# Homo sapiens Acyl-coenzyme A thioesterase 9, mitochondrial (ACOT9) [Q9Y305] (entries 1 to 248 of 994)

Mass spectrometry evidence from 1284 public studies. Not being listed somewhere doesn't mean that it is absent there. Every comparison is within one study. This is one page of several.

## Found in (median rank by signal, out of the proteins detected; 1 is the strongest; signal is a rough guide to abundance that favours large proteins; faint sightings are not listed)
C-28/I2 cells	rank 140 of 3800 (1 study)
oocytes	rank 150 of 1900 (1 study)
occipital artery	rank 270 of 4200 (1 study)
temporal artery	rank 270 of 4200 (1 study)
right atrium	rank 320 of 5200 (2 studies, 250 to 390)
left ventricle	rank 340 of 5000 (5 studies, 260 to 530)
HEK293A cells	rank 340 of 4400 (1 study)
urothelial cells (Homo sapiens with BK polyomavirus)	rank 450 of 7500 (1 study)
left atrium	rank 380 of 5300 (1 study)
urothelial cells	rank 460 of 7500 (1 study)
AGS cells	rank 390 of 5300 (3 studies, 310 to 580)
bladder cancer cell lines	rank 380 of 4900 (1 study)
2-cell embryo	rank 430 of 6100 (1 study)
liver sinusoidal endothelial cells	rank 460 of 6800 (1 study)
left ventricle myocardium	rank 290 of 2700 (2 studies, 270 to 320)
A549 cells (Homo sapiens with Human adenovirus C serotype 5)	rank 430 of 5600 (1 study)
QBI-293 cells	rank 500 of 7000 (1 study)
myospheres	rank 300 of 2500 (1 study)
iPSC-derived endothelial cells	rank 520 of 6700 (1 study)
internal thoracic artery endothelial cells	rank 350 of 3000 (1 study)
VL-17A cells	rank 500 of 6100 (1 study)
proximal tubular epithelial cells	rank 510 of 6400 (1 study)
endothelial cells	rank 420 of 4300 (1 study)
N/TERT-1 keratinocytes	rank 540 of 6900 (1 study)
heart left ventricle	rank 370 of 3100 (5 studies, 280 to 840)
JHOC-5 cells	rank 560 of 6900 (2 studies, 510 to 610)
ovarian clear cell carcinoma cells	rank 530 of 6100 (1 study)
germinal vesicle oocytes	rank 530 of 6000 (1 study)
interventricular septum	rank 510 of 5400 (1 study)
glioblastoma stem cells	rank 370 of 2900 (2 studies, 170 to 580)
D283 Med cells	rank 680 of 9600 (1 study)
hepatic stellate cells	rank 580 of 6400 (1 study)
mature monocyte-derived dendritic cells (Homo sapiens with human herpesvirus 1)	rank 450 of 3800 (1 study)
SW1990 cells	rank 610 of 7000 (1 study)
SF188 cells	rank 390 of 2800 (1 study)
LX-2 cells	rank 640 of 7300 (2 studies, 500 to 780)
iPSC-derived astrocytes	rank 630 of 6800 (4 studies, 380 to 820)
RC-K8 cells	rank 680 of 7800 (1 study)
pericytes	rank 620 of 6500 (1 study)
blastocyst	rank 600 of 5800 (1 study)
limbal epithelial stem cells	rank 510 of 4100 (1 study)
PEO1 cells	rank 630 of 6300 (1 study)
SNU-423 cells	rank 660 of 6600 (1 study)
right ventricle myocardium	rank 420 of 2600 (1 study)
astrocytes (Homo sapiens with Human immunodeficiency virus 1 with Severe acute respiratory syndrome coronavirus 2)	rank 620 of 5600 (1 study)
synovial fibroblasts	rank 660 of 6000 (1 study)
induced hepatocytes	rank 650 of 5900 (1 study)
astrocytes (Homo sapiens with Severe acute respiratory syndrome coronavirus 2)	rank 640 of 5600 (1 study)
hepatocyte-like cells	rank 500 of 3300 (1 study)
HUVEC	rank 680 of 6000 (7 studies, 440 to 1500)
glioma stem cells	rank 760 of 7000 (3 studies, 640 to 2400)
renal proximal tubular epithelial cells	rank 800 of 7500 (1 study)
retinal pigment epithelium	rank 780 of 7100 (1 study)
craniopharyngioma	rank 560 of 3600 (1 study)
low-grade serous ovarian carcinoma cell lines	rank 690 of 5500 (1 study)
coronary artery endothelial cells	rank 590 of 3900 (4 studies, 430 to 1000)
kidney tubular epithelial cells	rank 900 of 9200 (1 study)
cancer-associated fibroblasts	rank 770 of 6700 (2 studies, 500 to 1000)
renal proximal tubular epithelial cells (Homo sapiens with BK polyomavirus)	rank 820 of 7500 (1 study)
HBLAK cells	rank 470 of 2400 (1 study)
entorhinal cortex	rank 660 of 4800 (1 study)
osteoblasts	rank 820 of 7100 (1 study)
monocyte-derived mature dendritic cells (Homo sapiens with Human alphaherpesvirus 1)	rank 610 of 3900 (1 study)
prefrontal cortex	rank 910 of 8500 (1 study)
head and neck squamous cell carcinoma tumor	rank 940 of 9200 (1 study)
placenta barrier model	rank 830 of 7000 (1 study)
iPSC-derived microglia	rank 690 of 4800 (4 studies, 400 to 1000)
microglia	rank 850 of 7200 (1 study)
A549 cells (Homo sapiens with Simian adenovirus Y25 with Severe acute respiratory syndrome coronavirus 2)	rank 800 of 6400 (1 study)
urothelial tumor cells	rank 620 of 3700 (1 study)
astrocytes	rank 640 of 4000 (3 studies, 560 to 1200)
KM12SM cells	rank 830 of 6700 (1 study)
MNT-1 cells	rank 770 of 5800 (2 studies, 440 to 1100)
left atrial appendage	rank 470 of 2200 (1 study)
DKFZ-BT40 cells	rank 770 of 5600 (1 study)
LS1034 cells	rank 910 of 7900 (1 study)
HFF-1 cells (Homo sapiens with Human betaherpesvirus 5)	rank 730 of 5100 (1 study)
GAMG cells	rank 860 of 7000 (2 studies, 660 to 1100)
urothelial tumoroids	rank 640 of 3800 (1 study)
lung endothelial cells	rank 950 of 8500 (1 study)
mesangial cells	rank 860 of 6800 (1 study)
macrophages	rank 630 of 3600 (2 studies, 440 to 820)
endothelial colony forming cells	rank 950 of 8300 (1 study)
DKFZ-BT66 cells	rank 790 of 5700 (1 study)
heart	rank 550 of 2800 (5 studies, 270 to 970)
bone marrow mesenchymal stromal cells	rank 740 of 4800 (2 studies, 700 to 770)
valve interstitial cells	rank 920 of 7600 (1 study)
cardiac endothelial cells	rank 970 of 8400 (1 study)
SW480 cells	rank 870 of 6700 (8 studies, middle half 680 to 1000)
gingival epithelial cells	rank 360 of 1100 (1 study)
dermal microvascular endothelial cells	rank 870 of 6700 (2 studies, 690 to 1100)
aortic endothelial cells	rank 840 of 6100 (2 studies, 600 to 1100)
monocyte-derived mature dendritic cells	rank 670 of 3900 (1 study)
liver endothelial cells	rank 990 of 8400 (1 study)
cancer cell lines	rank 900 of 6900 (2 studies, 450 to 1400)
monocytes (Homo sapiens with Zika virus)	rank 580 of 2800 (1 study)
right atrial appendage	rank 680 of 3900 (1 study)
A549 cells (Homo sapiens with Influenza B virus)	rank 790 of 5300 (1 study)
blood outgrowth endothelial cells	rank 990 of 8300 (1 study)
kidney endothelial cells	rank 1000 of 8500 (1 study)
thoracic aorta	rank 900 of 6800 (1 study)
cultured cancer cells	rank 1000 of 8300 (1 study)
CA1 region of hippocampus	rank 810 of 5300 (1 study)
A549 cells (Homo sapiens with Influenza A virus)	rank 940 of 7100 (4 studies, 700 to 1300)
monocyte-derived mature dendritic cells (Homo sapiens with Human alphaherpesvirus 2)	rank 700 of 3900 (1 study)
CuFi-5 cells	rank 680 of 3700 (1 study)
bone marrow mesenchymal stem cells	rank 720 of 4000 (3 studies, 430 to 810)
olfactory neuroepithelial cells	rank 620 of 2900 (1 study)
1BR3-hTERT cells	rank 980 of 7400 (1 study)
Calu-3 cells (Homo sapiens with Severe acute respiratory syndrome coronavirus 2)	rank 990 of 7400 (4 studies, 710 to 1300)
myocardium	rank 610 of 2800 (1 study)
iPSC-derived macrophages	rank 780 of 4500 (4 studies, 700 to 970)
intestinal epithelial cell monolayers	rank 860 of 5500 (1 study)
fibroblasts	rank 880 of 5700 (6 studies, 630 to 1600)
mature monocyte-derived dendritic cells	rank 720 of 3800 (1 study)
bronchoalveolar lavage fluid	rank 800 of 4600 (1 study)
skin mast cells	rank 640 of 2900 (1 study)
hippocampal graft (Homo sapiens with Mus musculus)	rank 1000 of 7600 (1 study)
MDA-MB-435 cells	rank 540 of 2000 (1 study)
KYSE-270 cells	rank 1100 of 8300 (1 study)
skeletal muscle myotubes	rank 700 of 3400 (2 studies, 440 to 950)
Calu-3 cells	rank 1000 of 7400 (2 studies, 770 to 1300)
epithelial cells	rank 640 of 2900 (1 study)
SCC-25 cells	rank 680 of 3300 (1 study)
skin-derived mast cells	rank 770 of 4100 (1 study)
HMC3 cells	rank 1100 of 8100 (2 studies, 490 to 1700)
umbilical vein endothelial cells	rank 880 of 5400 (5 studies, 650 to 1500)
pancreatic cancer cells	rank 960 of 6300 (3 studies, 780 to 970)
cervical squamous cell carcinoma cells	rank 960 of 6300 (1 study)
brain microvascular endothelial cells	rank 850 of 4900 (5 studies, 690 to 1700)
liver spheroids	rank 740 of 3700 (2 studies)
pericytes (Homo sapiens with Human immunodeficiency virus 1 with Severe acute respiratory syndrome coronavirus 2)	rank 980 of 6500 (1 study)
Tig120 fibroblasts	rank 730 of 3500 (1 study)
AC16 cells	rank 1000 of 6500 (2 studies, 670 to 1300)
HFFF-TERT fibroblasts (Homo sapiens with human cytomegalovirus)	rank 940 of 5800 (1 study)
cardiac organoids	rank 900 of 5200 (2 studies, 590 to 1200)
brain endothelial cells	rank 1100 of 8500 (1 study)
enteroids	rank 990 of 6300 (1 study)
iPSC-derived cardiomyocytes	rank 960 of 6000 (7 studies, 610 to 2300)
EA.hy926 cells	rank 1100 of 7900 (2 studies, 950 to 1300)
colorectal cancer organoids	rank 1000 of 6200 (3 studies, 600 to 1200)
PSN1 cells	rank 1200 of 8900 (1 study)
A549-hACE2 cells	rank 1000 of 6700 (1 study)
A549 cells	rank 1000 of 6200 (30 studies, middle half 800 to 1200)
luminal progenitor cells	rank 970 of 5800 (1 study)
LM3 cells	rank 930 of 5300 (1 study)
SK-HEP-1 cells	rank 770 of 3600 (1 study)
adrenal gland	rank 1000 of 6300 (3 studies, 830 to 1300)
fibroblasts (Homo sapiens with Human betaherpesvirus 5)	rank 1100 of 6900 (1 study)
stem cell-derived cardiomyocyte aggregates	rank 810 of 4000 (1 study)
fibroblasts (Homo sapiens with human cytomegalovirus)	rank 1000 of 6600 (1 study)
NCI-H23 cells	rank 1000 of 6100 (2 studies, 550 to 1500)
KM12C cells	rank 1100 of 6800 (1 study)
pericytes (Homo sapiens with Severe acute respiratory syndrome coronavirus 2)	rank 1000 of 6500 (1 study)
epidermal keratinocytes	rank 600 of 2100 (2 studies, 440 to 750)
HFFF-TERT fibroblasts (Homo sapiens with Vaccinia virus)	rank 1100 of 6900 (2 studies, 1000 to 1100)
temporal cortex	rank 900 of 4800 (2 studies, 760 to 1000)
A549-hACE2 cells (Homo sapiens with Severe acute respiratory syndrome coronavirus 2)	rank 1100 of 6700 (1 study)
mature monocyte-derived dendritic cells (Homo sapiens with human herpesvirus 2)	rank 800 of 3800 (1 study)
cholangiocytes	rank 1100 of 7500 (1 study)
MFM223 and MDA-MB-231 cells	rank 1100 of 6900 (1 study)
ReN-derived astrocytes	rank 630 of 2300 (1 study)
prostate tumor orthograft (Homo sapiens with Mus musculus)	rank 670 of 2700 (1 study)
adipose tissue mast cells	rank 710 of 3000 (1 study)
triple-negative breast cancer cells	rank 620 of 2300 (1 study)
lung microvascular endothelial cells	rank 890 of 4600 (1 study)
Panc 10.05 cells	rank 980 of 5500 (1 study)
MIA PaCa-2 cells	rank 950 of 5100 (13 studies, middle half 730 to 1000)
H4 cells	rank 960 of 5100 (1 study)
HFFF-TERT fibroblasts	rank 1100 of 6900 (2 studies, 1100 to 1200)
HK-2 cells (Homo sapiens with Severe acute respiratory syndrome coronavirus 2)	rank 880 of 4300 (1 study)
cardiac microtissue	rank 780 of 3300 (1 study)
prostate cancer organoids	rank 1100 of 7100 (1 study)
perirhinal cortex	rank 950 of 4900 (1 study)
RH36 cells	rank 890 of 4300 (1 study)
skin tumor	rank 1100 of 6500 (1 study)
dermal lymphatic endothelial cells	rank 940 of 4600 (1 study)
SNU-C5 cells (Homo sapiens with Escherichia coli)	rank 1300 of 9100 (1 study)
organotypic epidermis	rank 1100 of 6700 (1 study)
frontal cortex	rank 840 of 3700 (5 studies, 650 to 1900)
IMR-90 cells	rank 1200 of 7500 (1 study)
intermediate monocytes	rank 890 of 4100 (1 study)
thyroid gland	rank 890 of 4100 (2 studies, 880 to 910)
embryonic stem cells	rank 1200 of 7100 (6 studies, 950 to 3800)
iris	rank 740 of 2800 (1 study)
hippocampus	rank 910 of 4200 (3 studies, 700 to 1600)
MCF7 and T47D cells	rank 1200 of 7400 (1 study)
HFFF2 cells	rank 1200 of 6700 (1 study)
amniotic fluid cells	rank 730 of 2700 (1 study)
SU.86.86 cells	rank 1300 of 7900 (1 study)
MRC-5 cells (Homo sapiens with Simian adenovirus Y25 with Severe acute respiratory syndrome coronavirus 2)	rank 1100 of 5900 (1 study)
giant cell tumor of bone cells	rank 1200 of 7000 (1 study)
SNU-387 cells	rank 1100 of 6300 (2 studies, 910 to 1400)
keratinocytes	rank 920 of 4100 (6 studies, 660 to 1400)
pancreatic stellate cells	rank 940 of 4200 (1 study)
monocyte-derived macrophages	rank 900 of 3900 (10 studies, middle half 710 to 1100)
neuroepithelial stem cells	rank 820 of 3200 (1 study)
BT-549 cells	rank 1100 of 5900 (4 studies, 800 to 1500)
OKF6/TERT1 cells	rank 940 of 4100 (1 study)
prostate cancer cells	rank 1200 of 7100 (3 studies, 760 to 5000)
ovarian tumor	rank 1300 of 7300 (3 studies, 740 to 1600)
BPH1 cells	rank 580 of 1600 (1 study)
lung tumor	rank 1000 of 4700 (5 studies, 810 to 1500)
mobilized peripheral blood CD34+ cells	rank 1300 of 8300 (1 study)
osteosarcoma cells	rank 1200 of 7100 (1 study)
U-87 MG cells	rank 1300 of 7400 (3 studies, 1200 to 1400)
PC-3 cells	rank 1200 of 6400 (9 studies, middle half 920 to 1700)
HFF cells infected with parasites (Toxoplasma gondii with Homo sapiens)	rank 950 of 4000 (1 study)
pancreatic duct-like organoids	rank 1100 of 5200 (2 studies, 940 to 1200)
AML blasts	rank 1100 of 5800 (2 studies, 940 to 1400)
HT-1080 cells	rank 1100 of 5000 (5 studies, 780 to 2200)
NCI-H660 cells	rank 1500 of 9500 (1 study)
BxPC-3 cells	rank 880 of 3300 (3 studies, 870 to 1300)
liver metastasis	rank 1300 of 7000 (1 study)
substantia nigra	rank 1100 of 5000 (2 studies, 980 to 1200)
gastric tumor tissue	rank 590 of 1500 (1 study)
CD4+CCR6+ T cells	rank 1100 of 5000 (1 study)
acute myeloid leukemia cells	rank 1000 of 4300 (1 study)
MDA-MB-415 cells	rank 970 of 4000 (1 study)
BT40 cells	rank 1000 of 4600 (1 study)
trophectoderm stem cells	rank 840 of 3000 (1 study)
differentiated neurons	rank 870 of 3200 (1 study)
bone marrow-derived mesenchymal stromal cells	rank 390 of 650 (1 study)
kidney tubulointerstitium	rank 1300 of 6800 (1 study)
temporal lobe	rank 950 of 3800 (1 study)
adipocytes	rank 940 of 3700 (2 studies, 380 to 1500)
HepAD38 cells	rank 1000 of 4400 (1 study)
T24 cells	rank 1000 of 4400 (4 studies, 660 to 1600)
parietal cortex	rank 940 of 3700 (1 study)
SNU-C5 cells	rank 1400 of 8000 (1 study)
pancreatic ductal adenocarcinoma xenograft (Homo sapiens with Mus musculus)	rank 820 of 2800 (1 study)
OVCAR-8 cells	rank 1200 of 6000 (3 studies, 570 to 1900)
iPSC-derived retinal pigment epithelium	rank 1400 of 7600 (1 study)
A431 cells	rank 1200 of 6200 (4 studies, 1000 to 1700)
OV231 cells	rank 1300 of 7200 (1 study)
H1299 cells	rank 1300 of 7300 (3 studies, 1000 to 1900)
HFFF-TERT fibroblasts (Homo sapiens with Human betaherpesvirus 5)	rank 1300 of 7000 (2 studies, 1200 to 1400)
GSC456 glioblastoma stem cells	rank 1300 of 7000 (1 study)
endometrium	rank 990 of 4000 (1 study)
Panc-1 cells	rank 1200 of 6200 (6 studies, 280 to 1800)
cerebellum	rank 970 of 3700 (5 studies, 470 to 1100)
Huh7 cells (Homo sapiens with MERS coronavirus)	rank 1300 of 6900 (1 study)
meibomian gland carcinoma cells	rank 970 of 3800 (1 study)
THP-1 macrophages (Homo sapiens with Vaccinia virus)	rank 1400 of 7200 (1 study)
MDA-MB-231 cells	rank 1100 of 4600 (36 studies, middle half 860 to 1500)
BEAS-2B cells	rank 1100 of 5100 (2 studies, 1000 to 1300)
muscle-tendon tissue	rank 880 of 3000 (1 study)
Hep3B2.1-7 cells	rank 1300 of 6600 (1 study)